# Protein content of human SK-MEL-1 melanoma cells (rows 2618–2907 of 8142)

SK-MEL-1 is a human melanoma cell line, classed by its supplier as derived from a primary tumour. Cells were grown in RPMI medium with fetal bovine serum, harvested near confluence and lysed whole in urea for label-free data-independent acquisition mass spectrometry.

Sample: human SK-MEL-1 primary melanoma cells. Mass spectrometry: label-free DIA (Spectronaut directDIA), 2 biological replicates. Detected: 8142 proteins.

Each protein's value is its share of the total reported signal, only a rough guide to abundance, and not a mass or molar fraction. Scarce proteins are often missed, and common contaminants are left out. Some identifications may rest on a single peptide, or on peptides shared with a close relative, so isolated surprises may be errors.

| gene | amount (ppm) |
| --- | --- |
| EPN1 | 55 |
| DOHH | 55 |
| PIP4P2 | 55 |
| ABCB11 | 55 |
| NCALD | 55 |
| PHAX | 55 |
| RGPD5 | 55 |
| EEA1 | 55 |
| MPP1 | 55 |
| MRPS15 | 55 |
| STAM2 | 55 |
| NDUFC2 | 55 |
| SEC24B | 55 |
| NOL11 | 55 |
| YAP1 | 55 |
| PRKCA | 55 |
| SNX8 | 55 |
| MAVS | 55 |
| LRBA | 55 |
| MAP4K4 | 55 |
| PDLIM5 | 54 |
| ARPC1A | 54 |
| PYM1 | 54 |
| POLR2A | 54 |
| PRKAG1 | 54 |
| NCS1 | 54 |
| TSPAN6 | 54 |
| TRAPPC4 | 54 |
| DLGAP4 | 54 |
| GLB1 | 54 |
| VPS25 | 54 |
| FBXO22 | 54 |
| SEC23B | 54 |
| AP2A2 | 54 |
| AP1S1 | 54 |
| NOP14 | 54 |
| ACTR10 | 54 |
| DHX16 | 54 |
| UBE2E3 | 54 |
| SERPINH1 | 54 |
| PHC3 | 54 |
| PDCD4 | 54 |
| AKT3 | 54 |
| ARRB1 | 54 |
| KLC4 | 54 |
| SYNJ2BP | 54 |
| TACO1 | 54 |
| FTO | 54 |
| NUDCD3 | 54 |
| GYG2 | 54 |
| KDM1B | 54 |
| THOC3 | 54 |
| POLR1B | 54 |
| SLC20A1 | 54 |
| MSH3 | 54 |
| PPP3R1 | 53 |
| DUSP12 | 53 |
| PDP1 | 53 |
| FUNDC2 | 53 |
| LSM1 | 53 |
| MRI1 | 53 |
| WDR55 | 53 |
| MACROH2A2 | 53 |
| TSPAN31 | 53 |
| CA8 | 53 |
| VPS26B | 53 |
| PDE4D | 53 |
| SMARCD2 | 53 |
| RING1 | 53 |
| SMG9 | 53 |
| CKB | 53 |
| LRCH1 | 53 |
| AKAP1 | 53 |
| TBL1XR1 | 53 |
| RNF14 | 53 |
| WDR75 | 53 |
| LSM6 | 53 |
| NCAPG | 53 |
| ADO | 53 |
| RBM15 | 53 |
| CHCHD4 | 53 |
| KPNA4 | 53 |
| RALA | 53 |
| DIP2B | 53 |
| SCAMP1 | 53 |
| POFUT1 | 53 |
| IRF2BPL | 53 |
| PLAA | 52 |
| DCAF16 | 52 |
| MRPS31 | 52 |
| PITPNA | 52 |
| GLYR1 | 52 |
| ALG5 | 52 |
| MAGT1 | 52 |
| SELENOH | 52 |
| GSK3B | 52 |
| CNOT9 | 52 |
| FLNB | 52 |
| GATD1 | 52 |
| MICALL1 | 52 |
| TGOLN2 | 52 |
| SH3BP4 | 52 |
| COX7A2L | 52 |
| RAP2A | 52 |
| SIN3A | 52 |
| AGPAT1 | 52 |
| OVCA2 | 52 |
| KYAT3 | 52 |
| GLG1 | 52 |
| TXNRD2 | 52 |
| METAP1 | 52 |
| DDX56 | 52 |
| THYN1 | 52 |
| SEC14L2 | 52 |
| GNA11 | 52 |
| CWC27 | 52 |
| TBC1D10A | 52 |
| ERAL1 | 52 |
| PIK3R1 | 52 |
| HMGN2 | 52 |
| MDC1 | 52 |
| TBCE | 51 |
| ASB9 | 51 |
| ITSN2 | 51 |
| CSNK1A1 | 51 |
| EML4 | 51 |
| RNF214 | 51 |
| PLEKHO2 | 51 |
| RBM12B | 51 |
| PRKAA1 | 51 |
| DCAF7 | 51 |
| LRRFIP2 | 51 |
| CMSS1 | 51 |
| PSIP1 | 51 |
| MIEF1 | 51 |
| UBQLN1 | 51 |
| MFN2 | 51 |
| PREB | 51 |
| ITGB1 | 51 |
| MEMO1 | 51 |
| LARP4B | 51 |
| ARMCX3 | 51 |
| SURF6 | 51 |
| LLPH | 51 |
| GLA | 51 |
| CEPT1 | 51 |
| NCAPD2 | 51 |
| WDR33 | 51 |
| NUDCD1 | 51 |
| NOP10 | 51 |
| SH2D4A | 51 |
| SCRIB | 51 |
| ALDH16A1 | 51 |
| RAB8A | 51 |
| ALDH1A2 | 51 |
| NDRG1 | 51 |
| RPS29 | 51 |
| YKT6 | 51 |
| AASDHPPT | 51 |
| PNKD | 51 |
| LGSN | 51 |
| CD9 | 51 |
| UFL1 | 50 |
| NOP16 | 50 |
| SLBP | 50 |
| SPNS1 | 50 |
| RAB5B | 50 |
| LCLAT1 | 50 |
| TRAPPC2L | 50 |
| PSMG2 | 50 |
| CAP2 | 50 |
| COIL | 50 |
| CSTF3 | 50 |
| NUP85 | 50 |
| PDLIM3 | 50 |
| MRPS14 | 50 |
| MOGS | 50 |
| RNF40 | 50 |
| ARMC1 | 50 |
| TBCC | 50 |
| TNFRSF10B | 50 |
| EXOSC9 | 50 |
| NECAP2 | 50 |
| LIMA1 | 50 |
| CRMP1 | 50 |
| CHMP1A | 50 |
| CTR9 | 50 |
| NOL10 | 50 |
| OGDHL | 50 |
| VPS37B | 50 |
| GTF2B | 50 |
| PPP6C | 50 |
| SRPK2 | 50 |
| GALK2 | 50 |
| CAV1 | 50 |
| LSG1 | 50 |
| UCK2 | 50 |
| MRPL54 | 50 |
| PAM16 | 50 |
| AAAS | 49 |
| MACROD1 | 49 |
| MLF2 | 49 |
| MAFF | 49 |
| MRPS35 | 49 |
| NELFCD | 49 |
| MRPL20 | 49 |
| PFKFB2 | 49 |
| DNAJC10 | 49 |
| PTRHD1 | 49 |
| SPARC | 49 |
| ABR | 49 |
| CCDC134 | 49 |
| CNOT2 | 49 |
| GOLT1B | 49 |
| NUP37 | 49 |
| LRRC57 | 49 |
| RILPL1 | 49 |
| INPP1 | 49 |
| MRPS16 | 49 |
| NEDD4 | 49 |
| RCL1 | 49 |
| DCTD | 49 |
| CDK7 | 49 |
| ENAH | 49 |
| TYMS | 49 |
| ACP5 | 49 |
| SCFD1 | 49 |
| TBC1D15 | 49 |
| PDIA5 | 49 |
| AGAP3 | 49 |
| NUDT9 | 49 |
| TIMM23 | 49 |
| UTP18 | 49 |
| FTH1 | 49 |
| VMP1 | 49 |
| OCIAD2 | 49 |
| C17orf75 | 49 |
| MT-ND2 | 49 |
| PDCL3 | 48 |
| CTBP2 | 48 |
| WDR3 | 48 |
| RWDD1 | 48 |
| GUF1 | 48 |
| AQR | 48 |
| SV2A | 48 |
| XRCC4 | 48 |
| NRDC | 48 |
| STAMBP | 48 |
| ERLIN1 | 48 |
| EPS15 | 48 |
| ZFAND6 | 48 |
| CMTR1 | 48 |
| TSSC4 | 48 |
| EMC4 | 48 |
| YTHDC1 | 48 |
| PAF1 | 48 |
| CASP4 | 48 |
| MTFR1L | 48 |
| GMFG | 48 |
| NTMT1 | 48 |
| DHX36 | 48 |
| NFATC2IP | 48 |
| FRG1 | 48 |
| B2M | 48 |
| PCBD1 | 48 |
| POLRMT | 48 |
| TIMP2 | 48 |
| NDFIP1 | 48 |
| PPP6R1 | 48 |
| ACP2 | 48 |
| EPB41L3 | 48 |
| YTHDF2 | 47 |
| USP47 | 47 |
| ZFYVE16 | 47 |
| SCOC | 47 |
| HIKESHI | 47 |
| SQOR | 47 |
| TBL1X | 47 |
| CCDC86 | 47 |
| UBE2C | 47 |
| CIAO2A | 47 |
| PTK2 | 47 |
| ABHD14B | 47 |
| HYPK | 47 |
| FOXK2 | 47 |
| ATXN7L3B | 47 |
| TAOK1 | 47 |
| WIPF2 | 47 |
| MRPL16 | 47 |
| GGA2 | 47 |